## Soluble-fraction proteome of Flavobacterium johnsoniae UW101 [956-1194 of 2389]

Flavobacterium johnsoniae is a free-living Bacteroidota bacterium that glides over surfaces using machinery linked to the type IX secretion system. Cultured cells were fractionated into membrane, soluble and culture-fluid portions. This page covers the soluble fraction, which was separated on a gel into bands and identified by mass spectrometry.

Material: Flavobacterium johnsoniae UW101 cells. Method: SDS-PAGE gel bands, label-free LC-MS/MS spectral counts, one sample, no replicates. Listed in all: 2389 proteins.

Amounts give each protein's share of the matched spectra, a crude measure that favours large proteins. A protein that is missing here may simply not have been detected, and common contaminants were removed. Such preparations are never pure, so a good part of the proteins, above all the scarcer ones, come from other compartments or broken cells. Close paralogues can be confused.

| Gene | Protein | Share (ppm) |
| --- | --- | --- |
| Fjoh_0011 | Uridine kinase | 260 |
| Fjoh_4066 | ribonucleoside-diphosphate reductase | 260 |
| Fjoh_3360 | histidine kinase | 260 |
| Fjoh_1890 | TPM domain-containing protein | 260 |
| Fjoh_3658 | PIN domain-containing protein | 260 |
| Fjoh_2900 | UDP-3-O-(3-hydroxymyristoyl) glucosamine N-acyltransferase | 260 |
| Fjoh_1224 | Cyclic-AMP phosphodiesterase | 260 |
| trpB | Tryptophan synthase beta chain | 240 |
| Fjoh_4221 | TonB-dependent siderophore receptor | 240 |
| Fjoh_1399 | Candidate alpha glycosidase Glycoside hydrolase family 13 | 240 |
| Fjoh_0863 | Chloramphenicol acetyltransferase | 240 |
| Fjoh_1356 | HAD-superfamily hydrolase, subfamily IA, variant 3 | 240 |
| Fjoh_3355 | histidine kinase | 240 |
| Fjoh_4547 | Phosphoribosyltransferase | 240 |
| hisB | Histidine biosynthesis bifunctional protein HisB | 240 |
| Fjoh_0246 | Peptidoglycan-binding LysM | 240 |
| Fjoh_1349 | DUF58 domain-containing protein | 240 |
| Fjoh_4558 | RagB/SusD domain protein | 240 |
| Fjoh_1514 | Pyridoxal-dependent decarboxylase | 240 |
| radA | DNA repair protein RadA | 240 |
| Fjoh_2780 | Thioredoxin-related protein-like protein | 240 |
| Fjoh_4960 | Aldo/keto reductase | 240 |
| Fjoh_4732 | Zinc finger, SWIM domain protein | 240 |
| Fjoh_0602 | Two component regulator three Y domain protein | 240 |
| Fjoh_3936 | histidine kinase | 240 |
| Fjoh_3489 | HEAT domain containing protein | 240 |
| Fjoh_2850 | DEAD/DEAH box helicase domain protein | 240 |
| ruvB | Holliday junction branch migration complex subunit RuvB | 240 |
| rlmH | Ribosomal RNA large subunit methyltransferase H | 240 |
| Fjoh_1170 | YD repeat-containing protein | 240 |
| Fjoh_0421 | Hypoxanthine phosphoribosyltransferase | 240 |
| Fjoh_3830 | Sodium/hydrogen exchanger | 240 |
| Fjoh_4476 | Zeta toxin domain-containing protein | 240 |
| hisC | Histidinol-phosphate aminotransferase | 240 |
| Fjoh_2554 | Threonine aldolase | 240 |
| Fjoh_2317 | Response regulator receiver protein | 240 |
| Fjoh_1154 | CD-NTase associated protein 4-like DNA endonuclease domain-containing protein | 240 |
| Fjoh_4465 | Sulfatase | 240 |
| Fjoh_1482 | Deoxynucleoside kinase | 240 |
| Fjoh_3454 | Acyl-ACP thioesterase | 240 |
| Fjoh_2592 | OstA family protein | 240 |
| Fjoh_0258 | OmpA/MotB domain protein | 240 |
| Fjoh_3497 | Dihydropteroate synthase | 240 |
| rplP | Large ribosomal subunit protein uL16 | 240 |
| Fjoh_4655 | cysteine desulfurase | 240 |
| Fjoh_1420 | Amino acid/peptide transporter | 240 |
| ilvA | L-threonine dehydratase | 240 |
| Fjoh_1581 | Globin | 240 |
| Fjoh_2341 | Candidate esterase Carbohydrate esterase family 1 | 240 |
| Fjoh_3200 | MscS Mechanosensitive ion channel | 240 |
| Fjoh_2788 | Mandelate racemase/muconate lactonizing enzyme, C-terminal domain protein | 240 |
| Fjoh_2482 | DUF1572 domain-containing protein | 240 |
| Fjoh_0758 | Transcriptional regulator, LysR family | 240 |
| gldG | GldG | 240 |
| upp | Uracil phosphoribosyltransferase | 240 |
| Fjoh_1521 | Deoxyguanosinetriphosphate triphosphohydrolase | 240 |
| Fjoh_1131 | PfkB domain carbohydrate kinase | 240 |
| adk | Adenylate kinase | 240 |
| Fjoh_3298 | GCN5-related N-acetyltransferase | 240 |
| Fjoh_2905 | Metal dependent phosphohydrolase | 240 |
| ribH | 6,7-dimethyl-8-ribityllumazine synthase | 240 |
| rpsJ | Small ribosomal subunit protein uS10 | 240 |
| Fjoh_4671 | SusC-like TonB-dependent receptor | 240 |
| Fjoh_2629 | Thioesterase-like protein | 240 |
| Fjoh_4295 | Heavy metal efflux pump, CzcA family | 240 |
| Fjoh_2198 | Peptidase family S9-like protein | 240 |
| Fjoh_2712 | RagB/SusD domain protein | 240 |
| Fjoh_4700 | 6-phosphogluconolactonase | 240 |
| Fjoh_0945 | Uroporphyrinogen-III synthase | 240 |
| pncB | Nicotinate phosphoribosyltransferase | 240 |
| Fjoh_1918 | Hypothetical lipoprotein | 240 |
| Fjoh_2589 | Shikimate dehydrogenase substrate binding, N-terminal domain protein | 240 |
| Fjoh_2953 | 3-deoxy-D-manno-octulosonate 8-phosphate phosphatase, YrbI family | 240 |
| Fjoh_2520 | Glycosyltransferase family 9 | 240 |
| Fjoh_3449 | Pyridoxal phosphate homeostasis protein | 240 |
| Fjoh_3185 | AsmA family protein | 240 |
| atpH | ATP synthase subunit delta | 230 |
| Fjoh_0461 | Dihydrofolate synthase/folylpolyglutamate synthase | 230 |
| Fjoh_1187 | Beta-lactamase domain protein | 230 |
| Fjoh_4201 | Molybdopterin dehydrogenase, FAD-binding | 230 |
| Fjoh_0063 | Tetracyclin repressor-like C-terminal domain-containing protein | 230 |
| Fjoh_0867 | TIGR02453 family protein | 230 |
| thiL | Thiamine-monophosphate kinase | 230 |
| Fjoh_2727 | Cof-like hydrolase | 230 |
| Fjoh_2323 | Periplasmic binding protein | 230 |
| Fjoh_1342 | Hypothetical lipoprotein | 230 |
| Fjoh_3574 | Restriction endonuclease type IV Mrr domain-containing protein | 230 |
| Fjoh_4584 | Mammalian cell entry related domain protein | 230 |
| Fjoh_0972 | Carboxyl-terminal processing peptidase-3 | 230 |
| Fjoh_1872 | DUF4494 domain-containing protein | 230 |
| Fjoh_3910 | Carbamoyltransferase | 230 |
| gldB | GldB | 230 |
| menA | 1,4-dihydroxy-2-naphthoate octaprenyltransferase | 230 |
| Fjoh_0168 | Aldo/keto reductase | 230 |
| Fjoh_2412 | Blue (Type 1) copper domain protein | 230 |
| bioB | Biotin synthase | 230 |
| Fjoh_0454 | Peptidase family M28 | 230 |
| rplJ | Large ribosomal subunit protein uL10 | 230 |
| Fjoh_0548 | Acyl-protein synthetase LuxE domain-containing protein | 230 |
| Fjoh_3984 | Lipoprotein | 230 |
| Fjoh_1761 | Methyltransferase type 11 | 230 |
| Fjoh_4398 | DUF5655 domain-containing protein | 230 |
| Fjoh_3687 | Helicase HerA central domain-containing protein | 230 |
| Fjoh_4586 | Organic solvent tolerance protein OstA-like protein | 230 |
| Fjoh_3789 | histidine kinase | 230 |
| Fjoh_3949 | Transmembrane protein | 230 |
| acpP | Acyl carrier protein | 230 |
| Fjoh_2777 | HAD-superfamily hydrolase, subfamily IA, variant 3 | 230 |
| Fjoh_4902 | Outer membrane efflux protein | 230 |
| Fjoh_0304 | UDP-N-acetylglucosamine 2-epimerase | 230 |
| Fjoh_2841 | Alcohol dehydrogenase, zinc-binding domain protein | 230 |
| Fjoh_4032 | Transcriptional regulator, MarR family | 230 |
| Fjoh_4257 | Transcriptional regulator, LacI family | 230 |
| Fjoh_0718 | Protein BatD | 230 |
| Fjoh_2494 | Methyltransferase type 11 | 230 |
| Fjoh_4095 | SusC-like TonB-dependent receptor | 230 |
| Fjoh_4569 | Glutamine cyclotransferase | 230 |
| Fjoh_2470 | NADPH-dependent FMN reductase | 230 |
| Fjoh_1280 | asparaginase | 230 |
| Fjoh_4045 | Xylose isomerase domain protein TIM barrel | 230 |
| Fjoh_0722 | BatD-like protein | 230 |
| Fjoh_4053 | Transcriptional regulator, Crp/Fnr family | 230 |
| rpmG | Large ribosomal subunit protein bL33 | 230 |
| Fjoh_2612 | Peptidase family M14-like protein | 230 |
| Fjoh_1737 | Helix-turn-helix domain protein | 230 |
| Fjoh_4572 | Arginase/agmatinase/formiminoglutamase | 230 |
| purT | Formate-dependent phosphoribosylglycinamide formyltransferase | 230 |
| Fjoh_4884 | GCN5-related N-acetyltransferase | 230 |
| Fjoh_3344 | P-type Zn(2+) transporter | 230 |
| Fjoh_2615 | PhnA protein-like protein | 230 |
| cmk | Cytidylate kinase | 230 |
| Fjoh_4080 | alpha-L-rhamnosidase | 230 |
| panC | Pantothenate synthetase | 230 |
| Fjoh_0638 | Two component, sigma54 specific, transcriptional regulator, Fis family | 230 |
| Fjoh_0730 | ATP-dependent exonuclease | 230 |
| Fjoh_2730 | Ankyrin | 230 |
| Fjoh_4199 | DUF2911 domain-containing protein | 230 |
| Fjoh_3708 | ATPase-like protein | 230 |
| Fjoh_1964 | Exodeoxyribonuclease III Xth | 230 |
| Fjoh_2497 | Aspartate racemase | 230 |
| Fjoh_4473 | Tetracycline regulation of excision, RteC | 230 |
| Fjoh_3843 | Peptidase S41 | 230 |
| Fjoh_4972 | Radical SAM domain protein | 230 |
| Fjoh_0196 | Phage shock protein C, PspC | 230 |
| Fjoh_1000 | Outer membrane chaperone Skp (OmpH) | 230 |
| Fjoh_0235 | Hydrolase or acyltransferase (Alpha/beta hydrolase superfamily)-like protein | 230 |
| Fjoh_3486 | DUF2147 domain-containing protein | 210 |
| Fjoh_1080 | Uncharacterized protein | 210 |
| Fjoh_4227 | Histone H1 | 210 |
| Fjoh_1921 | Hypothetical lipoprotein | 210 |
| Fjoh_4707 | DUF2625 domain-containing protein | 210 |
| Fjoh_1549 | tRNA--hydroxylase | 210 |
| Fjoh_2613 | DEAD/DEAH box helicase domain protein | 210 |
| Fjoh_0278 | Uncharacterized protein | 210 |
| Fjoh_2393 | NUDIX hydrolase | 210 |
| Fjoh_0207 | WbqC-like protein family protein | 210 |
| Fjoh_1468 | Dihydrofolate reductase | 210 |
| Fjoh_2897 | Uncharacterized protein | 210 |
| Fjoh_3974 | Candidate N-acetylglucosamine-6-phosphate deacetylase Carbohydrate esterase family 9 | 210 |
| Fjoh_2889 | 3-oxoacyl-[acyl-carrier-protein] reductase | 210 |
| Fjoh_5042 | Cof-like hydrolase | 210 |
| Fjoh_0916 | Uncharacterized protein | 210 |
| Fjoh_0941 | Transcriptional regulator, AraC family | 210 |
| Fjoh_3503 | Alkyl hydroperoxide reductase/ Thiol specific antioxidant/ Mal allergen | 210 |
| gmk | Guanylate kinase | 210 |
| ruvA | Holliday junction branch migration complex subunit RuvA | 210 |
| gldI | Peptidyl-prolyl cis-trans isomerase | 210 |
| dut | Deoxyuridine 5'-triphosphate nucleotidohydrolase | 210 |
| Fjoh_4179 | Alpha/beta hydrolase fold protein | 210 |
| Fjoh_2160 | Glutamate synthase (NADH) small subunit | 210 |
| Fjoh_2783 | S1 motif domain-containing protein | 210 |
| Fjoh_2807 | DinB-like domain-containing protein | 210 |
| Fjoh_0598 | Enoyl-CoA hydratase/isomerase | 210 |
| nusG | Transcription termination/antitermination protein NusG | 210 |
| rsmI | Ribosomal RNA small subunit methyltransferase I | 210 |
| Fjoh_2512 | L-threonylcarbamoyladenylate synthase | 210 |
| ydiU | Protein nucleotidyltransferase YdiU | 210 |
| rsmG | Ribosomal RNA small subunit methyltransferase G | 210 |
| Fjoh_1735 | Pirin domain protein | 210 |
| grpE | Protein GrpE | 210 |
| recF | DNA replication and repair protein RecF | 210 |
| Fjoh_1506 | precorrin-2 dehydrogenase | 210 |
| Fjoh_0606 | YD repeat protein | 210 |
| Fjoh_1405 | SusC-like TonB-dependent receptor | 210 |
| Fjoh_0802 | Transcription factor jumonji, jmjC domain protein | 210 |
| Fjoh_0198 | Putative auto-transporter adhesin head GIN domain-containing protein | 210 |
| Fjoh_0406 | RNA methyltransferase, TrmH family, group 3 | 210 |
| Fjoh_3499 | DoxX family protein | 210 |
| sprA | SprA | 210 |
| Fjoh_0259 | Hypothetical lipoprotein | 210 |
| Fjoh_3112 | Candidate alpha-L-fucosidase Glycoside hydrolase family 95 | 210 |
| Fjoh_0998 | Uncharacterized protein | 210 |
| Fjoh_2746 | Candidate alpha-glycosidase Glycoside hydrolase family 31 | 210 |
| Fjoh_4324 | Uncharacterized protein | 210 |
| Fjoh_4941 | Membrane protein involved in aromatic hydrocarbon degradation | 210 |
| Fjoh_1926 | Porin | 210 |
| Fjoh_4503 | Lipid A biosynthesis acyltransferase | 210 |
| Fjoh_5023 | Sulfatase | 210 |
| Fjoh_0093 | Peptidase S41, subfamily S41A unassigned peptidases | 210 |
| Fjoh_1097 | Peptidase | 210 |
| Fjoh_4788 | Beta-lactamase | 210 |
| Fjoh_4286 | Efflux transporter, RND family, MFP subunit | 210 |
| Fjoh_1476 | Carboxypeptidase-like regulatory domain-containing protein | 210 |
| Fjoh_0365 | Uncharacterized protein containing a pentein-type domain-like protein | 210 |
| Fjoh_1434 | MG2 domain-containing protein | 210 |
| Fjoh_1563 | Candidate beta-glycosidase Glycoside hydrolase family 30 | 210 |
| Fjoh_2732 | Efflux transporter, RND family, MFP subunit | 210 |
| Fjoh_2711 | SusC-like TonB-dependent receptor | 210 |
| Fjoh_1398 | Candidate alpha glycosidase Glycoside hydrolase family 13 | 210 |
| Fjoh_4217 | Transcriptional regulator, GntR family | 210 |
| Fjoh_2039 | beta-N-acetylhexosaminidase | 210 |
| Fjoh_4802 | Hypothetical lipoprotein | 210 |
| Fjoh_2016 | Uncharacterized protein | 190 |
| Fjoh_2416 | Electron transport protein SCO1/SenC | 190 |
| Fjoh_0783 | NUDIX hydrolase | 190 |
| Fjoh_2926 | Uncharacterized protein | 190 |
| Fjoh_2952 | DUF2520 domain-containing protein | 190 |
| Fjoh_3305 | Uncharacterized protein | 190 |
| Fjoh_0277 | Alcohol dehydrogenase, zinc-binding domain protein | 190 |
| Fjoh_1891 | LemA family protein | 190 |
| Fjoh_2862 | Acetolactate synthase | 190 |
| Fjoh_2168 | L-Ala-D/L-amino acid epimerase | 190 |
| Fjoh_3940 | Uncharacterized protein | 190 |
| Fjoh_2715 | Glycoside hydrolase family 92 | 190 |
| Fjoh_3435 | argininosuccinate synthase | 190 |
| Fjoh_4429 | Candidate alpha-glucosidase Glycoside hydrolase family 97 | 190 |
| Fjoh_0344 | Uncharacterized protein | 190 |
| Fjoh_4984 | CinA-like protein | 190 |
| Fjoh_3433 | Aminotransferase | 190 |
| Fjoh_5021 | LAO/AO transport system ATPase | 190 |
| Fjoh_0450 | ABC transporter related | 190 |
| Fjoh_0693 | Peptidase family S33 | 190 |
| Fjoh_3526 | Response regulator receiver protein | 190 |
| Fjoh_3010 | Histidine kinase-, DNA gyrase B-, and HSP90-like ATPase | 190 |
| Fjoh_4710 | SH3, type 3 domain protein | 190 |
| Fjoh_0962 | Ferrous iron transport protein B | 190 |
| Fjoh_3992 | Propionate 3-nitronate monooxygenase | 190 |
| Fjoh_2452 | DEAD/DEAH box helicase domain protein | 190 |
| Fjoh_3226 | RND efflux system, outer membrane lipoprotein, NodT family | 190 |